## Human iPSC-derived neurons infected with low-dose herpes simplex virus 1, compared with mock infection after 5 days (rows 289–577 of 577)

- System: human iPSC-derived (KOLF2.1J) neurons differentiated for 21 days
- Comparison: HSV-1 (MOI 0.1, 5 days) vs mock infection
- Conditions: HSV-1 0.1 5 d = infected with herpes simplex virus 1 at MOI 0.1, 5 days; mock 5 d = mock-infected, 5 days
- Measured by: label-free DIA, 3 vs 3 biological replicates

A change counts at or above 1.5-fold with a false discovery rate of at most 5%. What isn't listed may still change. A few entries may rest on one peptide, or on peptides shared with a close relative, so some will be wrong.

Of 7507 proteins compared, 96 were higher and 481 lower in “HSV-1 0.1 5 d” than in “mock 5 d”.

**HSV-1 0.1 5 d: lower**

| symbol | protein id | protein | fold change | same direction in |
| --- | --- | --- | --- | --- |
| SHANK2 | Q9UPX8 | SH3 and multiple ankyrin repeat domains protein 2 | 2.1-fold | 3/3 |
| RPS28 | P62857 | Small ribosomal subunit protein eS28 | 2.1-fold | 3/3 |
| WDR89 | Q96FK6 | WD repeat-containing protein 89 | 2.1-fold | 3/3 |
| DTX3 | Q8N9I9 | Probable E3 ubiquitin-protein ligase DTX3 | 2.1-fold | 3/3 |
| AMER2 | Q8N7J2 | APC membrane recruitment protein 2 | 2.1-fold | 3/3 |
| LRP8 | Q14114 | Low-density lipoprotein receptor-related protein 8 | 2.1-fold | 2/2 |
| STMN2 | Q93045 | Stathmin-2 | 2.1-fold | 3/3 |
| SEZ6L2 | Q6UXD5 | Seizure 6-like protein 2 | 2.1-fold | 3/3 |
| CLSTN1 | O94985 | Calsyntenin-1 | 2.1-fold | 2/2 |
| CLIP1 | P30622 | CAP-Gly domain-containing linker protein 1 | 2.1-fold | 3/3 |
| NLGN1 | Q8N2Q7 | Neuroligin-1 | 2.1-fold | 3/3 |
| PREPL | Q4J6C6 | Prolyl endopeptidase-like | 2-fold | 3/3 |
| POLR2I | P36954 | DNA-directed RNA polymerase II subunit RPB9 | 2-fold | 3/3 |
| SPOCK2 | Q92563 | Testican-2 | 2-fold | 3/3 |
| GGA1 | Q9UJY5 | ADP-ribosylation factor-binding protein GGA1 | 2-fold | 3/3 |
| TAX1BP1 | Q86VP1 | Tax1-binding protein 1 | 2-fold | 2/2 |
| CARMIL2 | Q6F5E8 | Capping protein, Arp2/3 and myosin-I linker protein 2 | 2-fold | 3/3 |
| TRIR | Q9BQ61 | Telomerase RNA component interacting RNase | 2-fold | 3/3 |
| CPEB2 | Q7Z5Q1 | Cytoplasmic polyadenylation element-binding protein 2 | 2-fold | 3/3 |
| DNAJC9 | Q8WXX5 | DnaJ homolog subfamily C member 9 | 2-fold | 3/3 |
| MRPL40 | Q9NQ50 | Large ribosomal subunit protein mL40 | 2-fold | 3/3 |
| EIF1B/EIF1 | O60739 | Eukaryotic translation initiation factor 1b | 2-fold | 3/3 |
| STAT3 | P40763 | Signal transducer and activator of transcription 3 | 2-fold | 3/3 |
| GABARAPL1 | Q9H0R8 | Gamma-aminobutyric acid receptor-associated protein-like 1 | 2-fold | 3/3 |
| BOD1L1 | Q8NFC6 | Biorientation of chromosomes in cell division protein 1-like 1 | 2-fold | 3/3 |
| NUFIP2 | Q7Z417 | FMR1-interacting protein NUFIP2 | 2-fold | 3/3 |
| SPECC1L | Q69YQ0 | Cytospin-A | 2-fold | 3/3 |
| KRI1 | Q8N9T8 | Protein KRI1 homolog | 2-fold | 3/3 |
| UNC5B | Q8IZJ1 | Netrin receptor UNC5B | 2-fold | 3/3 |
| APP | P05067 | Amyloid-beta precursor protein | 2-fold | 3/3 |
| NECTIN1 | Q15223 | Nectin-1 | 2-fold | 3/3 |
| SPIN1 | Q9Y657 | Spindlin-1 | 2-fold | 3/3 |
| TPBGL | P0DKB5 | Trophoblast glycoprotein-like | 2-fold | 3/3 |
| WASF3 | Q9UPY6 | Actin-binding protein WASF3 | 2-fold | 3/3 |
| PTPRD | P23468 | Receptor-type tyrosine-protein phosphatase delta | 2-fold | 3/3 |
| ASTN2 | O75129 | Astrotactin-2 | 2-fold | 3/3 |
| ZC3H4 | Q9UPT8 | Zinc finger CCCH domain-containing protein 4 | 2-fold | 3/3 |
| MATCAP1 | Q68EN5 | Microtubule-associated tyrosine carboxypeptidase 1 | 2-fold | 3/3 |
| HIC2 | Q96JB3 | Hypermethylated in cancer 2 protein | 2-fold | 3/3 |
| KDM4B | O94953 | Lysine-specific demethylase 4B | 2-fold | 3/3 |
| ARHGEF4 | Q9NR80 | Rho guanine nucleotide exchange factor 4 | 2-fold | 3/3 |
| MORC3 | Q14149 | MORC family CW-type zinc finger protein 3 | 2-fold | 3/3 |
| NLGN3 | Q9NZ94 | Neuroligin-3 | 2-fold | 3/3 |
| LRRFIP1 | Q32MZ4 | Leucine-rich repeat flightless-interacting protein 1 | 2-fold | 3/3 |
| HPS6 | Q86YV9 | BLOC-2 complex member HPS6 | 2-fold | 3/3 |
| HLTF | Q14527 | Helicase-like transcription factor | 2-fold | 3/3 |
| NLGN2 | Q8NFZ4 | Neuroligin-2 | 2-fold | 3/3 |
| LRIG2 | O94898 | Leucine-rich repeats and immunoglobulin-like domains protein 2 | 2-fold | 3/3 |
| POLDIP3 | Q9BY77 | Polymerase delta-interacting protein 3 | 1.9-fold | 3/3 |
| VLDLR | P98155 | Very low-density lipoprotein receptor | 1.9-fold | 3/3 |
| PCDHA6/PCDHA8 | Q9UN73 | Protocadherin alpha-6 | 1.9-fold | 3/3 |
| PURA | Q00577 | Transcriptional activator protein Pur-alpha | 1.9-fold | 3/3 |
| CDC42EP4 | Q9H3Q1 | Cdc42 effector protein 4 | 1.9-fold | 3/3 |
| LRP1B | Q9NZR2 | Low-density lipoprotein receptor-related protein 1B | 1.9-fold | 3/3 |
| IRS2 | Q9Y4H2 | Insulin receptor substrate 2 | 1.9-fold | 3/3 |
| SLC1A4 | P43007 | Neutral amino acid transporter A | 1.9-fold | 3/3 |
| HCN3/HCN1/HCN4 | Q9P1Z3 | Potassium/sodium hyperpolarization-activated cyclic nucleotide-gated channel 3 | 1.9-fold | 3/3 |
| SEMA4B | Q9NPR2 | Semaphorin-4B | 1.9-fold | 3/3 |
| PRORP | O15091 | Mitochondrial ribonuclease P catalytic subunit | 1.9-fold | 3/3 |
| MRPS33 | Q9Y291 | Small ribosomal subunit protein mS33 | 1.9-fold | 3/3 |
| PML | P29590 | Protein PML | 1.9-fold | 3/3 |
| NATD1 | Q8N6N6 | Protein NATD1 | 1.9-fold | 3/3 |
| SEZ6L | Q9BYH1 | Seizure 6-like protein | 1.9-fold | 3/3 |
| RTN1 | Q16799 | Reticulon-1 | 1.9-fold | 3/3 |
| PCDH1 | Q08174 | Protocadherin-1 | 1.9-fold | 3/3 |
| PCDH10 | Q9P2E7 | Protocadherin-10 | 1.9-fold | 3/3 |
| DACT3 | Q96B18 | Dapper homolog 3 | 1.9-fold | 3/3 |
| PHF3 | Q92576 | PHD finger protein 3 | 1.9-fold | 3/3 |
| NRXN2 | Q9P2S2 | Neurexin-2 | 1.9-fold | 3/3 |
| ABLIM1 | O14639 | Actin-binding LIM protein 1 | 1.9-fold | 3/3 |
| DCC | P43146 | Netrin receptor DCC | 1.9-fold | 3/3 |
| LONP2 | Q86WA8 | Lon protease homolog 2, peroxisomal | 1.9-fold | 3/3 |
| BUD31 | P41223 | Protein BUD31 homolog | 1.9-fold | 3/3 |
| MYCBP2 | O75592 | E3 ubiquitin-protein ligase MYCBP2 | 1.9-fold | 3/3 |
| OTUD4 | Q01804 | OTU domain-containing protein 4 | 1.9-fold | 3/3 |
| UPF3B | Q9BZI7 | Regulator of nonsense transcripts 3B | 1.9-fold | 3/3 |
| PALM | O75781 | Paralemmin-1 | 1.9-fold | 3/3 |
| CLSTN3 | Q9BQT9 | Calsyntenin-3 | 1.8-fold | 3/3 |
| KTN1 | Q86UP2 | Kinectin | 1.8-fold | 3/3 |
| TPP1 | O14773 | Tripeptidyl-peptidase 1 | 1.8-fold | 3/3 |
| HEXIM1 | O94992 | Protein HEXIM1 | 1.8-fold | 3/3 |
| ADGRL1 | O94910 | Adhesion G protein-coupled receptor L1 | 1.8-fold | 3/3 |
| RPAP3 | Q9H6T3 | RNA polymerase II-associated protein 3 | 1.8-fold | 3/3 |
| AK5 | Q9Y6K8 | Adenylate kinase isoenzyme 5 | 1.8-fold | 3/3 |
| WASH6P/WASH4P/WASH2P/… | Q9NQA3 | WAS protein family homolog 6 | 1.8-fold | 3/3 |
| SCN2A | Q99250 | Sodium channel protein type 2 subunit alpha | 1.8-fold | 3/3 |
| RPL7L1 | Q6DKI1 | Ribosomal protein uL30-like | 1.8-fold | 3/3 |
| KDM5C | P41229 | Lysine-specific demethylase 5C | 1.8-fold | 3/3 |
| ZNF207 | O43670 | BUB3-interacting and GLEBS motif-containing protein ZNF207 | 1.8-fold | 3/3 |
| ARPP19 | P56211 | cAMP-regulated phosphoprotein 19 | 1.8-fold | 3/3 |
| PLCL1 | Q15111 | Inactive phospholipase C-like protein 1 | 1.8-fold | 3/3 |
| SNRNP27 | Q8WVK2 | U4/U6.U5 small nuclear ribonucleoprotein 27 kDa protein | 1.8-fold | 3/3 |
| FADS2 | O95864 | Acyl-CoA 6-desaturase | 1.8-fold | 3/3 |
| CTSA | P10619 | Lysosomal protective protein | 1.8-fold | 3/3 |
| RTF2 | Q9BY42 | Replication termination factor 2 | 1.8-fold | 3/3 |
| PLCL2 | Q9UPR0 | Inactive phospholipase C-like protein 2 | 1.8-fold | 3/3 |
| PCLO | Q9Y6V0 | Protein piccolo | 1.8-fold | 3/3 |
| ROBO1 | Q9Y6N7 | Roundabout homolog 1 | 1.8-fold | 3/3 |
| SNCB | Q16143 | Beta-synuclein | 1.8-fold | 3/3 |
| URI1 | O94763 | Unconventional prefoldin RPB5 interactor 1 | 1.8-fold | 3/3 |
| NTRK3/NTRK2 | Q16288 | NT-3 growth factor receptor | 1.8-fold | 3/3 |
| UBAP2L | Q14157 | Ubiquitin-associated protein 2-like | 1.8-fold | 3/3 |
| PGM2L1 | Q6PCE3 | Glucose 1,6-bisphosphate synthase | 1.8-fold | 3/3 |
| PRKDC | P78527 | DNA-dependent protein kinase catalytic subunit | 1.8-fold | 3/3 |
| MAGI1 | Q96QZ7 | Membrane-associated guanylate kinase, WW and PDZ domain-containing protein 1 | 1.8-fold | 3/3 |
| KDM5B | Q9UGL1 | Lysine-specific demethylase 5B | 1.8-fold | 3/3 |
| PITHD1 | Q9GZP4 | PITH domain-containing protein 1 | 1.8-fold | 3/3 |
| NFASC | O94856 | Neurofascin | 1.8-fold | 3/3 |
| EIF4B | P23588 | Eukaryotic translation initiation factor 4B | 1.8-fold | 3/3 |
| MRPS35 | P82673 | Small ribosomal subunit protein mS35 | 1.8-fold | 3/3 |
| SPTBN4 | Q9H254 | Spectrin beta chain, non-erythrocytic 4 | 1.8-fold | 3/3 |
| IK | Q13123 | Protein Red | 1.8-fold | 3/3 |
| CNN3 | Q15417 | Calponin-3 | 1.8-fold | 3/3 |
| PPP1R12C | Q9BZL4 | Protein phosphatase 1 regulatory subunit 12C | 1.8-fold | 3/3 |
| SUN2 | Q9UH99 | SUN domain-containing protein 2 | 1.8-fold | 3/3 |
| MRPL54 | Q6P161 | Large ribosomal subunit protein mL54 | 1.8-fold | 3/3 |
| ZC2HC1A | Q96GY0 | Zinc finger C2HC domain-containing protein 1A | 1.8-fold | 3/3 |
| FAM117B | Q6P1L5 | Protein FAM117B | 1.8-fold | 3/3 |
| CPEB3 | Q8NE35 | Cytoplasmic polyadenylation element-binding protein 3 | 1.8-fold | 3/3 |
| ZER1 | Q7Z7L7 | Protein zer-1 homolog | 1.8-fold | 3/3 |
| RBM22 | Q9NW64 | Pre-mRNA-splicing factor RBM22 | 1.8-fold | 3/3 |
| FLYWCH1/FLYWCH2 | Q4VC44 | FLYWCH-type zinc finger-containing protein 1 | 1.8-fold | 3/3 |
| SNX27 | Q96L92 | Sorting nexin-27 | 1.8-fold | 3/3 |
| GFPT1 | Q06210 | Glutamine--fructose-6-phosphate aminotransferase [isomerizing] 1 | 1.8-fold | 3/3 |
| IMP3 | Q9NV31 | U3 small nucleolar ribonucleoprotein protein IMP3 | 1.7-fold | 3/3 |
| SNCG | O76070 | Gamma-synuclein | 1.7-fold | 3/3 |
| ITCH | Q96J02 | E3 ubiquitin-protein ligase Itchy homolog | 1.7-fold | 3/3 |
| SCN3B | Q9NY72 | Sodium channel regulatory subunit beta-3 | 1.7-fold | 3/3 |
| MORF4L2 | Q15014 | Mortality factor 4-like protein 2 | 1.7-fold | 2/2 |
| PRNP | P04156 | Major prion protein | 1.7-fold | 3/3 |
| VAPB | O95292 | Vesicle-associated membrane protein-associated protein B/C | 1.7-fold | 3/3 |
| SLIRP | Q9GZT3 | SRA stem-loop-interacting RNA-binding protein, mitochondrial | 1.7-fold | 3/3 |
| SGF29 | Q96ES7 | SAGA-associated factor 29 | 1.7-fold | 3/3 |
| EBNA1BP2 | Q99848 | Probable rRNA-processing protein EBP2 | 1.7-fold | 3/3 |
| PPP1R12A | O14974 | Protein phosphatase 1 regulatory subunit 12A | 1.7-fold | 3/3 |
| COL6A1 | P12109 | Collagen alpha-1(VI) chain | 1.7-fold | 3/3 |
| RPS19 | P39019 | Small ribosomal subunit protein eS19 | 1.7-fold | 3/3 |
| PLD3 | Q8IV08 | 5'-3' exonuclease PLD3 | 1.7-fold | 3/3 |
| URGCP | Q8TCY9 | Up-regulator of cell proliferation | 1.7-fold | 3/3 |
| ATP6AP2 | O75787 | Renin receptor | 1.7-fold | 3/3 |
| NECAP1 | Q8NC96 | Adaptin ear-binding coat-associated protein 1 | 1.7-fold | 3/3 |
| TRIOBP | Q9H2D6 | TRIO and F-actin-binding protein | 1.7-fold | 3/3 |
| PSAP | P07602 | Prosaposin | 1.7-fold | 3/3 |
| MRPL57 | Q9BQC6 | Large ribosomal subunit protein mL63 | 1.7-fold | 3/3 |
| NRP2 | O60462 | Neuropilin-2 | 1.7-fold | 3/3 |
| BIRC2 | Q13490 | Baculoviral IAP repeat-containing protein 2 | 1.7-fold | 2/2 |
| PRKAR1B | P31321 | cAMP-dependent protein kinase type I-beta regulatory subunit | 1.7-fold | 3/3 |
| PIAS1 | O75925 | E3 SUMO-protein ligase PIAS1 | 1.7-fold | 3/3 |
| UBL5 | Q9BZL1 | Ubiquitin-like protein 5 | 1.7-fold | 3/3 |
| ARFGAP1 | Q8N6T3 | ADP-ribosylation factor GTPase-activating protein 1 | 1.7-fold | 3/3 |
| NR2C2 | P49116 | Nuclear receptor subfamily 2 group C member 2 | 1.7-fold | 3/3 |
| MFAP1 | P55081 | Microfibrillar-associated protein 1 | 1.7-fold | 3/3 |
| CREG1 | O75629 | Protein CREG1 | 1.7-fold | 3/3 |
| TRPC4/TRPC5 | Q9UBN4 | Short transient receptor potential channel 4 | 1.7-fold | 3/3 |
| KAZN | Q674X7 | Kazrin | 1.7-fold | 3/3 |
| RPL36 | Q9Y3U8 | Large ribosomal subunit protein eL36 | 1.7-fold | 3/3 |
| FNBP1 | Q96RU3 | Formin-binding protein 1 | 1.7-fold | 3/3 |
| NOSIP | Q9Y314 | Nitric oxide synthase-interacting protein | 1.7-fold | 3/3 |
| CELF4 | Q9BZC1 | CUGBP Elav-like family member 4 | 1.7-fold | 3/3 |
| WBP11 | Q9Y2W2 | WW domain-binding protein 11 | 1.7-fold | 3/3 |
| APLP1 | P51693 | Amyloid beta precursor like protein 1 | 1.7-fold | 3/3 |
| ZC3H14 | Q6PJT7 | Zinc finger CCCH domain-containing protein 14 | 1.7-fold | 3/3 |
| KIF5A | Q12840 | Kinesin heavy chain isoform 5A | 1.7-fold | 3/3 |
| NUDT4B/NUDT4 | A0A024RBG1 | Diphosphoinositol polyphosphate phosphohydrolase NUDT4B | 1.7-fold | 3/3 |
| NCBP3 | Q53F19 | Nuclear cap-binding protein subunit 3 | 1.7-fold | 3/3 |
| PPP1R18 | Q6NYC8 | Phostensin | 1.7-fold | 3/3 |
| PRCC | Q92733 | Proline-rich protein PRCC | 1.7-fold | 3/3 |
| MOB3A | Q96BX8 | MOB kinase activator 3A | 1.7-fold | 3/3 |
| PUM1 | Q14671 | Pumilio homolog 1 | 1.7-fold | 3/3 |
| TRAF3IP1 | Q8TDR0 | TRAF3-interacting protein 1 | 1.7-fold | 3/3 |
| LSM14B | Q9BX40 | Protein LSM14 homolog B | 1.7-fold | 3/3 |
| ELAVL4 | P26378 | ELAV-like protein 4 | 1.7-fold | 3/3 |
| LUC7L | Q9NQ29 | Putative RNA-binding protein Luc7-like 1 | 1.7-fold | 3/3 |
| MEX3B/MEX3C/MEX3D/… | Q6ZN04 | RNA-binding protein MEX3B | 1.7-fold | 3/3 |
| ATXN10 | Q9UBB4 | Ataxin-10 | 1.7-fold | 3/3 |
| NACC1 | Q96RE7 | Nucleus accumbens-associated protein 1 | 1.7-fold | 3/3 |
| UBA52/RPS27A/UBB/… | P62987 | Ubiquitin-ribosomal protein eL40 fusion protein | 1.7-fold | 3/3 |
| CBX4 | O00257 | E3 SUMO-protein ligase CBX4 | 1.7-fold | 3/3 |
| MRPS31 | Q92665 | Small ribosomal subunit protein mS31 | 1.7-fold | 3/3 |
| CPLX2 | Q6PUV4 | Complexin-2 | 1.6-fold | 3/3 |
| NSG1 | P42857 | Neuronal vesicle trafficking-associated protein 1 | 1.6-fold | 3/3 |
| ZCCHC3 | Q9NUD5 | Zinc finger CCHC domain-containing protein 3 | 1.6-fold | 3/3 |
| KCNA3/KCNA5/KCNA2/… | P22001 | Potassium voltage-gated channel subfamily A member 3 | 1.6-fold | 3/3 |
| SELENOS | Q9BQE4 | Selenoprotein S | 1.6-fold | 3/3 |
| MRPS21 | P82921 | Small ribosomal subunit protein bS21m | 1.6-fold | 3/3 |
| HABP4 | Q5JVS0 | Intracellular hyaluronan-binding protein 4 | 1.6-fold | 3/3 |
| VIM | P08670 | Vimentin | 1.6-fold | 3/3 |
| CLIP2 | Q9UDT6 | CAP-Gly domain-containing linker protein 2 | 1.6-fold | 3/3 |
| CELF3/CELF4 | Q5SZQ8 | CUGBP Elav-like family member 3 | 1.6-fold | 3/3 |
| BIN1 | O00499 | Myc box-dependent-interacting protein 1 | 1.6-fold | 3/3 |
| SART1 | O43290 | U4/U6.U5 tri-snRNP-associated protein 1 | 1.6-fold | 3/3 |
| SLC1A5 | Q15758 | Neutral amino acid transporter B(0) | 1.6-fold | 3/3 |
| KLHL11 | Q9NVR0 | Kelch-like protein 11 | 1.6-fold | 3/3 |
| MRPL37 | Q9BZE1 | Large ribosomal subunit protein mL37 | 1.6-fold | 3/3 |
| R3HDM4 | Q96D70 | R3H domain-containing protein 4 | 1.6-fold | 3/3 |
| C1orf198 | Q9H425 | Uncharacterized protein C1orf198 | 1.6-fold | 3/3 |
| FCF1 | Q9Y324 | rRNA-processing protein FCF1 homolog | 1.6-fold | 3/3 |
| TNIK | Q9UKE5 | TRAF2 and NCK-interacting protein kinase | 1.6-fold | 3/3 |
| NOL6 | Q9H6R4 | Nucleolar protein 6 | 1.6-fold | 3/3 |
| PHACTR4 | Q8IZ21 | Phosphatase and actin regulator 4 | 1.6-fold | 3/3 |
| YTHDF1/YTHDF3 | Q9BYJ9 | YTH domain-containing family protein 1 | 1.6-fold | 3/3 |
| CPEB4 | Q17RY0 | Cytoplasmic polyadenylation element-binding protein 4 | 1.6-fold | 3/3 |
| NOVA1 | P51513 | RNA-binding protein Nova-1 | 1.6-fold | 3/3 |
| BRAP | Q7Z569 | BRCA1-associated protein | 1.6-fold | 3/3 |
| FAM171A2 | A8MVW0 | Protein FAM171A2 | 1.6-fold | 3/3 |
| POLR2B | P30876 | DNA-directed RNA polymerase II subunit RPB2 | 1.6-fold | 3/3 |
| CUL9 | Q8IWT3 | Cullin-9 | 1.6-fold | 3/3 |
| MRPL14 | Q6P1L8 | Large ribosomal subunit protein uL14m | 1.6-fold | 3/3 |
| PCBP4 | P57723 | Poly(rC)-binding protein 4 | 1.6-fold | 3/3 |
| SUMO1/SUMO1P1 | P63165 | Small ubiquitin-related modifier 1 | 1.6-fold | 3/3 |
| RPS21 | P63220 | Small ribosomal subunit protein eS21 | 1.6-fold | 3/3 |
| MRPL55 | Q7Z7F7 | Large ribosomal subunit protein mL55 | 1.6-fold | 3/3 |
| RSRC2 | Q7L4I2 | Arginine/serine-rich coiled-coil protein 2 | 1.6-fold | 3/3 |
| SHC4/SHC1 | Q6S5L8 | SHC-transforming protein 4 | 1.6-fold | 3/3 |
| SEPHS2 | Q99611 | Selenide, water dikinase 2 | 1.6-fold | 3/3 |
| NDRG4 | Q9ULP0 | Protein NDRG4 | 1.6-fold | 3/3 |
| CTIF | O43310 | CBP80/20-dependent translation initiation factor | 1.6-fold | 3/3 |
| STAU2 | Q9NUL3 | Double-stranded RNA-binding protein Staufen homolog 2 | 1.6-fold | 3/3 |
| SNCA | P37840 | Alpha-synuclein | 1.6-fold | 3/3 |
| RBFOX2 | O43251 | RNA binding protein fox-1 homolog 2 | 1.6-fold | 3/3 |
| MSMO1 | Q15800 | Methylsterol monooxygenase 1 | 1.6-fold | 3/3 |
| PAK3 | O75914 | Serine/threonine-protein kinase PAK 3 | 1.6-fold | 3/3 |
| DTNA | Q9Y4J8 | Dystrobrevin alpha | 1.6-fold | 3/3 |
| RAB3IL1 | Q8TBN0 | Guanine nucleotide exchange factor for Rab-3A | 1.6-fold | 3/3 |
| PPFIA2 | O75334 | Liprin-alpha-2 | 1.6-fold | 3/3 |
| XIAP | P98170 | E3 ubiquitin-protein ligase XIAP | 1.6-fold | 3/3 |
| LCOR | Q96JN0 | Ligand-dependent corepressor | 1.6-fold | 3/3 |
| WWP1/WWP2 | Q9H0M0 | NEDD4-like E3 ubiquitin-protein ligase WWP1 | 1.6-fold | 3/3 |
| CSNK1E | P49674 | Casein kinase I isoform epsilon | 1.6-fold | 3/3 |
| NUB1 | Q9Y5A7 | NEDD8 ultimate buster 1 | 1.6-fold | 3/3 |
| ERC1 | Q8IUD2 | ELKS/Rab6-interacting/CAST family member 1 | 1.6-fold | 3/3 |
| SCN4A/SCN1A/SCN8A/… | P35499 | Sodium channel protein type 4 subunit alpha | 1.6-fold | 3/3 |
| NUDCD3 | Q8IVD9 | NudC domain-containing protein 3 | 1.6-fold | 3/3 |
| MAP3K12 | Q12852 | Mitogen-activated protein kinase kinase kinase 12 | 1.6-fold | 3/3 |
| CREB1/ATF1 | P16220 | Cyclic AMP-responsive element-binding protein 1 | 1.6-fold | 3/3 |
| KLHL9/KLHL13 | Q9P2J3 | Kelch-like protein 9 | 1.6-fold | 3/3 |
| PTP4A1 | Q93096 | Protein tyrosine phosphatase type IVA 1 | 1.6-fold | 3/3 |
| PEDS1 | A5PLL7 | Plasmanylethanolamine desaturase 1 | 1.6-fold | 3/3 |
| RCHY1 | Q96PM5 | RING finger and CHY zinc finger domain-containing protein 1 | 1.6-fold | 3/3 |
| NLGN4X/NLGN4Y | Q8N0W4 | Neuroligin-4, X-linked | 1.6-fold | 3/3 |
| MORN4 | Q8NDC4 | MORN repeat-containing protein 4 | 1.6-fold | 3/3 |
| RTN4 | Q9NQC3 | Reticulon-4 | 1.6-fold | 3/3 |
| ISLR2 | Q6UXK2 | Immunoglobulin superfamily containing leucine-rich repeat protein 2 | 1.6-fold | 3/3 |
| NEDD8 | Q15843 | Ubiquitin-like protein NEDD8 | 1.6-fold | 3/3 |
| GABRA3 | P34903 | Gamma-aminobutyric acid receptor subunit alpha-3 | 1.6-fold | 3/3 |
| SAP30BP | Q9UHR5 | SAP30-binding protein | 1.6-fold | 3/3 |
| DDRGK1 | Q96HY6 | DDRGK domain-containing protein 1 | 1.6-fold | 3/3 |
| EIF3G | O75821 | Eukaryotic translation initiation factor 3 subunit G | 1.6-fold | 3/3 |
| SPTBN1 | Q01082 | Spectrin beta chain, non-erythrocytic 1 | 1.6-fold | 3/3 |
| SCN9A | Q15858 | Sodium channel protein type 9 subunit alpha | 1.6-fold | 3/3 |
| LONRF2 | Q1L5Z9 | LON peptidase N-terminal domain and RING finger protein 2 | 1.6-fold | 3/3 |
| FAM3C | Q92520 | Protein FAM3C | 1.6-fold | 3/3 |
| NUDT14 | O95848 | Uridine diphosphate glucose pyrophosphatase NUDT14 | 1.6-fold | 3/3 |
| VWA5A | O00534 | von Willebrand factor A domain-containing protein 5A | 1.6-fold | 3/3 |
| CTSD | P07339 | Cathepsin D | 1.6-fold | 3/3 |
| SH3BGRL | O75368 | Adapter SH3BGRL | 1.5-fold | 3/3 |
| LGALS8 | O00214 | Galectin-8 | 1.5-fold | 3/3 |
| FGF13 | Q92913 | Fibroblast growth factor 13 | 1.5-fold | 3/3 |
| TXNL4A | P83876 | Thioredoxin-like protein 4A | 1.5-fold | 3/3 |
| PDCD4 | Q53EL6 | Programmed cell death protein 4 | 1.5-fold | 3/3 |
| OAT | P04181 | Ornithine aminotransferase, mitochondrial | 1.5-fold | 3/3 |
| SF1 | Q15637 | Splicing factor 1 | 1.5-fold | 3/3 |
| CDC123 | O75794 | Translation initiation factor eIF2 assembly protein | 1.5-fold | 3/3 |
| GLT8D1 | Q68CQ7 | Glycosyltransferase 8 domain-containing protein 1 | 1.5-fold | 3/3 |
| MORF4L1 | Q9UBU8 | Mortality factor 4-like protein 1 | 1.5-fold | 3/3 |
| VMA12 | Q8N511 | Vacuolar ATPase assembly protein VMA12 | 1.5-fold | 3/3 |
| MRPS9 | P82933 | Small ribosomal subunit protein uS9m | 1.5-fold | 3/3 |
| SCPEP1 | Q9HB40 | Retinoid-inducible serine carboxypeptidase | 1.5-fold | 3/3 |
| FTSJ3 | Q8IY81 | pre-rRNA 2'-O-ribose RNA methyltransferase FTSJ3 | 1.5-fold | 3/3 |
| BACH2 | Q9BYV9 | Transcription regulator protein BACH2 | 1.5-fold | 3/3 |
| SH3BP5L | Q7L8J4 | SH3 domain-binding protein 5-like | 1.5-fold | 3/3 |
| NSA2 | O95478 | Ribosome biogenesis protein NSA2 homolog | 1.5-fold | 3/3 |
| KARS1 | Q15046 | Lysine--tRNA ligase | 1.5-fold | 3/3 |
| RAD21 | O60216 | Double-strand-break repair protein rad21 homolog | 1.5-fold | 3/3 |
| SH3RF1 | Q7Z6J0 | E3 ubiquitin-protein ligase SH3RF1 | 1.5-fold | 3/3 |
| EPB41 | P11171 | Protein 4.1 | 1.5-fold | 3/3 |
| HECTD1 | Q9ULT8 | E3 ubiquitin-protein ligase HECTD1 | 1.5-fold | 3/3 |
| PHACTR1 | Q9C0D0 | Phosphatase and actin regulator 1 | 1.5-fold | 3/3 |
| KCND3 | Q9UK17 | A-type voltage-gated potassium channel KCND3 | 1.5-fold | 3/3 |
| ARFGAP3 | Q9NP61 | ADP-ribosylation factor GTPase-activating protein 3 | 1.5-fold | 3/3 |
| CCDC6 | Q16204 | Coiled-coil domain-containing protein 6 | 1.5-fold | 3/3 |
| RTL8B/RTL8A/RTL8C | Q17RB0 | Retrotransposon Gag-like protein 8B | 1.5-fold | 3/3 |
| TCEA1/TCEA2 | P23193 | Transcription elongation factor A protein 1 | 1.5-fold | 3/3 |
| RPL23 | P62829 | Large ribosomal subunit protein uL14 | 1.5-fold | 3/3 |
| KIF26B/KIF26A | Q2KJY2 | Kinesin-like protein KIF26B | 1.5-fold | 3/3 |
| TRIM67/TRIM9 | Q6ZTA4 | Tripartite motif-containing protein 67 | 1.5-fold | 3/3 |
| LRPPRC | P42704 | Leucine-rich PPR motif-containing protein, mitochondrial | 1.5-fold | 3/3 |
| CELF1 | Q92879 | CUGBP Elav-like family member 1 | 1.5-fold | 3/3 |
| PLPP6 | Q8IY26 | Polyisoprenoid diphosphate/phosphate phosphohydrolase PLPP6 | 1.5-fold | 3/3 |